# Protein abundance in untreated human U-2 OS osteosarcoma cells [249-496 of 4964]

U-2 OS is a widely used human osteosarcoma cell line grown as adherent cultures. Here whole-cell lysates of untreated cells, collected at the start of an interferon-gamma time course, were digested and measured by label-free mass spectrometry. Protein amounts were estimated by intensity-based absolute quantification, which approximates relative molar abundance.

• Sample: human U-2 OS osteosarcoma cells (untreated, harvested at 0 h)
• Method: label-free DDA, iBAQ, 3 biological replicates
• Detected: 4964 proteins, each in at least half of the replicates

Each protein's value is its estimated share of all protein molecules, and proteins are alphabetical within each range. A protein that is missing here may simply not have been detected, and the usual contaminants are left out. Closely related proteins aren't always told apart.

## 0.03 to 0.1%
ACTB (Actin, cytoplasmic 1); ACTN4 (Alpha-actinin-4); ACTR3 (Actin-related protein 3); AHNAK (Neuroblast differentiation-associated protein AHNAK); AIMP1 (Aminoacyl tRNA synthase complex-interacting multifunctional protein 1); AK2 (Adenylate kinase 2, mitochondrial); ALDH7A1 (Alpha-aminoadipic semialdehyde dehydrogenase); ALYREF (THO complex subunit 4); ANP32A (Acidic leucine-rich nuclear phosphoprotein 32 family member A); ANP32B (Acidic leucine-rich nuclear phosphoprotein 32 family member B); ANP32E (Acidic leucine-rich nuclear phosphoprotein 32 family member E); APEX1 (DNA repair nuclease/redox regulator APEX1); APMAP (Adipocyte plasma membrane-associated protein); ARF1/ARF3 (ADP-ribosylation factor 1); ARF5 (ADP-ribosylation factor 5); ARHGDIA (Rho GDP-dissociation inhibitor 1); ARL6IP5 (PRA1 family protein 3); ARL8B (ADP-ribosylation factor-like protein 8B); ATP1A1 (Sodium/potassium-transporting ATPase subunit alpha-1); ATP5F1D (ATP synthase F(1) complex subunit delta, mitochondrial); ATP5MF (ATP synthase F(0) complex subunit f, mitochondrial); ATP5MK (ATP synthase F(0) complex subunit k, mitochondrial); ATP5PD (ATP synthase peripheral stalk subunit d, mitochondrial); ATP5PO (ATP synthase peripheral stalk subunit OSCP, mitochondrial); BAG2 (BAG family molecular chaperone regulator 2); BCAP31 (B-cell receptor-associated protein 31); BLVRB (Flavin reductase (NADPH)).
BRIX1 (Ribosome biogenesis protein BRX1 homolog); BSG (Basigin); BUB3 (Mitotic checkpoint protein BUB3); CACYBP (Calcyclin-binding protein); CALU (Calumenin); CANX (Calnexin); CAP1 (Adenylyl cyclase-associated protein 1); CAPNS1 (Calpain small subunit 1); CAPZA1 (F-actin-capping protein subunit alpha-1); CAPZB (F-actin-capping protein subunit beta); CAV1 (Caveolin-1); CCT7 (T-complex protein 1 subunit eta); CKAP4 (Cytoskeleton-associated protein 4); CLIC4 (Chloride intracellular channel protein 4); CLTA (Clathrin light chain A); CNBP (CCHC-type zinc finger nucleic acid binding protein); CNN3 (Calponin-3); CNPY2 (Protein canopy homolog 2); COMT (Catechol O-methyltransferase); CORO1C (Coronin-1C); COX4I1 (Cytochrome c oxidase subunit 4 isoform 1, mitochondrial); COX5A (Cytochrome c oxidase subunit 5A, mitochondrial); COX5B (Cytochrome c oxidase subunit 5B, mitochondrial); CSNK2A1/CSNK2A3 (Casein kinase II subunit alpha); CT45A3/CT45A1/CT45A2/… (Cancer/testis antigen family 45 member A3); CTSD (Cathepsin D); DARS1 (Aspartate--tRNA ligase, cytoplasmic).
DDX21 (Nucleolar RNA helicase 2); DDX3X/DDX3Y (ATP-dependent RNA helicase DDX3X); DNAJA1 (DnaJ homolog subfamily A member 1); EBP (3-beta-hydroxysteroid-Delta(8),Delta(7)-isomerase); EEF1A2 (Elongation factor 1-alpha 2); EIF3B (Eukaryotic translation initiation factor 3 subunit B); EIF4A3 (Eukaryotic initiation factor 4A-III); ELAVL1 (ELAV-like protein 1); ELOB (Elongin-B); ELOC (Elongin-C); FABP5 (Fatty acid-binding protein 5); FAM98B (Protein FAM98B); FAU (Ubiquitin-like FUBI-ribosomal protein eS30 fusion protein); FBL (rRNA 2'-O-methyltransferase fibrillarin); FDXR (NADPH:adrenodoxin oxidoreductase, mitochondrial); FEN1 (Flap endonuclease 1); FKBP3 (Peptidyl-prolyl cis-trans isomerase FKBP3); FLNC (Filamin-C); FUBP1 (Far upstream element-binding protein 1); G3BP1 (Ras GTPase-activating protein-binding protein 1); G6PD (Glucose-6-phosphate 1-dehydrogenase); GATD3 (Glutamine amidotransferase-like class 1 domain-containing protein 3, mitochondrial); GDI2 (Rab GDP dissociation inhibitor beta); GLO1 (Lactoylglutathione lyase); GNAI2 (Guanine nucleotide-binding protein G(i) subunit alpha-2); GNB2 (Guanine nucleotide-binding protein G(I)/G(S)/G(T) subunit beta-2); GNG12 (Guanine nucleotide-binding protein G(I)/G(S)/G(O) subunit gamma-12).
GOLT1B (Vesicle transport protein GOT1B); GOT2 (Aspartate aminotransferase, mitochondrial); GPI (Glucose-6-phosphate isomerase); H1-10 (Histone H1.10); HACD3 (Very-long-chain (3R)-3-hydroxyacyl-CoA dehydratase 3); HADHB (Trifunctional enzyme subunit beta, mitochondrial); HDGF (Hepatoma-derived growth factor); HINT1 (Adenosine 5'-monophosphoramidase HINT1); HMGB2 (High mobility group protein B2); HNRNPA0 (Heterogeneous nuclear ribonucleoprotein A0); HNRNPAB (Heterogeneous nuclear ribonucleoprotein A/B); HNRNPDL (Heterogeneous nuclear ribonucleoprotein D-like); HNRNPH3 (Heterogeneous nuclear ribonucleoprotein H3); HNRNPR (Heterogeneous nuclear ribonucleoprotein R); HNRNPUL1 (Heterogeneous nuclear ribonucleoprotein U-like protein 1); HSPA4 (Heat shock 70 kDa protein 4); HSPH1 (Heat shock protein 105 kDa); ILF3 (Interleukin enhancer-binding factor 3); IQGAP1 (Ras GTPase-activating-like protein IQGAP1); ITGB1 (Integrin beta-1); JPT1 (Jupiter microtubule associated homolog 1); KHDRBS1 (KH domain-containing, RNA-binding, signal transduction-associated protein 1); KPNA2 (Importin subunit alpha-1); LAMP1 (Lysosome-associated membrane glycoprotein 1); LAMTOR1 (Ragulator complex protein LAMTOR1); LAMTOR5 (Ragulator complex protein LAMTOR5); LRPPRC (Leucine-rich PPR motif-containing protein, mitochondrial).
MAGEA4 (Melanoma-associated antigen 4); MAGOHB (Protein mago nashi homolog 2); MCM7 (DNA replication licensing factor MCM7); MIF (Macrophage migration inhibitory factor); MSN (Moesin); MT-CO2 (Cytochrome c oxidase subunit 2); MTCH2 (Mitochondrial carrier homolog 2); MTHFD1 (C-1-tetrahydrofolate synthase, cytoplasmic); NASP (Nuclear autoantigenic sperm protein); NHP2 (H/ACA ribonucleoprotein complex subunit 2); NME1 (Nucleoside diphosphate kinase A); NNMT (Nicotinamide N-methyltransferase); NOP56 (Nucleolar protein 56); NPM3 (Nucleoplasmin-3); NUDC (Nuclear migration protein nudC); NUDT21 (Cleavage and polyadenylation specificity factor subunit 5); NUTF2 (Nuclear transport factor 2); PABPC1 (Polyadenylate-binding protein 1); PAICS (Bifunctional phosphoribosylaminoimidazole carboxylase/phosphoribosylaminoimidazole succinocarboxamide synthetase); PARP1 (Poly [ADP-ribose] polymerase 1); PCBP2 (Poly(rC)-binding protein 2); PDIA4 (Protein disulfide-isomerase A4); PEA15 (Astrocytic phosphoprotein PEA-15); PEBP1 (Phosphatidylethanolamine-binding protein 1); PHGDH (D-3-phosphoglycerate dehydrogenase); PPA1 (Inorganic pyrophosphatase); PPP2R1A (Serine/threonine-protein phosphatase 2A 65 kDa regulatory subunit A alpha isoform).
PRDX2 (Peroxiredoxin-2); PRDX4 (Peroxiredoxin-4); PRKCSH (Glucosidase 2 subunit beta); PRMT1 (Protein arginine N-methyltransferase 1); PSAP (Prosaposin); PSMA1 (Proteasome subunit alpha type-1); PSMA2 (Proteasome subunit alpha type-2); PSMA4 (Proteasome subunit alpha type-4); PSMA5 (Proteasome subunit alpha type-5); PSMA7 (Proteasome subunit alpha type-7); PSMB1 (Proteasome subunit beta type-1); PSMC4 (26S proteasome regulatory subunit 6B); PSMC6 (26S proteasome regulatory subunit 10B); PSMD2 (26S proteasome non-ATPase regulatory subunit 2); PTGES3 (Prostaglandin E synthase 3); PTRH2 (Peptidyl-tRNA hydrolase 2, mitochondrial); PUF60 (Poly(U)-binding-splicing factor PUF60); PYCR1 (Pyrroline-5-carboxylate reductase 1, mitochondrial); RAB10 (Ras-related protein Rab-10); RAB11B (Ras-related protein Rab-11B); RAB1A (Ras-related protein Rab-1A); RAB2A (Ras-related protein Rab-2A); RAB5C (Ras-related protein Rab-5C); RAB6A (Ras-related protein Rab-6A); RAB7A (Ras-related protein Rab-7a); RAC1 (Ras-related C3 botulinum toxin substrate 1); RAD23B (UV excision repair protein RAD23 homolog B).
RALY (RNA-binding protein Raly); RANBP1 (Ran-specific GTPase-activating protein); RAP1B/RAP1BL (Ras-related protein Rap-1b); RBM14 (RNA-binding protein 14); RBM3 (RNA-binding protein 3); RBM8A (RNA-binding protein 8A); RBMX (RNA-binding motif protein, X chromosome); RCC1 (Regulator of chromosome condensation); RCN3 (Reticulocalbin-3); RHOA (Transforming protein RhoA); RPL10 (Large ribosomal subunit protein uL16); RPL13A (Large ribosomal subunit protein uL13); RPL14 (Large ribosomal subunit protein eL14); RPL18A (Large ribosomal subunit protein eL20); RPL19 (Large ribosomal subunit protein eL19); RPL26 (Large ribosomal subunit protein uL24); RPL28 (Large ribosomal subunit protein eL28); RPL29 (Large ribosomal subunit protein eL29); RPL34 (Large ribosomal subunit protein eL34); RPL39P5/RPL39 (Putative ribosomal protein eL39-like 5); RPN1 (Dolichyl-diphosphooligosaccharide--protein glycosyltransferase subunit 1); RPS19BP1 (Active regulator of SIRT1); RPS21 (Small ribosomal subunit protein eS21); RPS23 (Small ribosomal subunit protein uS12); RPS6 (Small ribosomal subunit protein eS6); RTCB (RNA-splicing ligase RtcB homolog); RTN3 (Reticulon-3).
RTN4 (Reticulon-4); RUVBL1 (RuvB-like 1); S100A2 (Protein S100-A2); SAR1A (Small COPII coat GTPase SAR1A); SEC22B (Vesicle-trafficking protein SEC22b); SEPTIN2 (Septin-2); SEPTIN7 (Septin-7); SERBP1 (SERPINE1 mRNA-binding protein 1); SF3B5 (Splicing factor 3B subunit 5); SFN (14-3-3 protein sigma); SFXN1 (Sideroflexin-1); SH3BGRL3 (SH3 domain-binding glutamic acid-rich-like protein 3); SHMT2 (Serine hydroxymethyltransferase, mitochondrial); SLC25A3 (Solute carrier family 25 member 3); SLC25A6 (ADP/ATP translocase 3); SLIRP (SRA stem-loop-interacting RNA-binding protein, mitochondrial); SNRPA1 (U2 small nuclear ribonucleoprotein A'); SNRPB/SNRPN (Small nuclear ribonucleoprotein-associated proteins B and B'); SNRPG/SNRPGP15 (Small nuclear ribonucleoprotein G); SNU13 (NHP2-like protein 1); SOD2 (Superoxide dismutase [Mn], mitochondrial); SRP14 (Signal recognition particle 14 kDa protein); SRSF1 (Serine/arginine-rich splicing factor 1); SRSF2 (Serine/arginine-rich splicing factor 2); SRSF3 (Serine/arginine-rich splicing factor 3); SSB (Lupus La protein); SSBP1 (Single-stranded DNA-binding protein, mitochondrial).
SSR4 (Translocon-associated protein subunit delta); ST13/ST13P5/ST13P4 (Hsc70-interacting protein); STIP1 (Stress-induced-phosphoprotein 1); STOML2 (Stomatin-like protein 2, mitochondrial); STRAP (Serine-threonine kinase receptor-associated protein); SUB1 (Activated RNA polymerase II transcriptional coactivator p15); SUMO2/SUMO4/SUMO3 (Small ubiquitin-related modifier 2); SURF4 (Surfeit locus protein 4); TARDBP (TAR DNA-binding protein 43); TFRC (Transferrin receptor protein 1); THY1 (Thy-1 membrane glycoprotein); TMX1 (Thioredoxin-related transmembrane protein 1); TOMM22 (Mitochondrial import receptor subunit TOM22 homolog); TOMM40 (Mitochondrial import receptor subunit TOM40 homolog); TPM1 (Tropomyosin alpha-1 chain); TPM4 (Tropomyosin alpha-4 chain); TPT1 (Translationally-controlled tumor protein); TRIM28 (Transcription intermediary factor 1-beta); TSN (Translin); TUBB6 (Tubulin beta-6 chain); TXN (Thioredoxin); TXNDC5 (Thioredoxin domain-containing protein 5); U2AF1 (Splicing factor U2AF 35 kDa subunit); U2AF2 (Splicing factor U2AF 65 kDa subunit); UBA1 (Ubiquitin-like modifier-activating enzyme 1); UBE2D2/UBE2D3 (Ubiquitin-conjugating enzyme E2 D2); UQCRC1 (Cytochrome b-c1 complex subunit 1, mitochondrial).
UQCRC2 (Cytochrome b-c1 complex subunit 2, mitochondrial); UQCRH (Cytochrome b-c1 complex subunit 6, mitochondrial); VAPA (Vesicle-associated membrane protein-associated protein A); VAT1 (Synaptic vesicle membrane protein VAT-1 homolog); YWHAB (14-3-3 protein beta/alpha).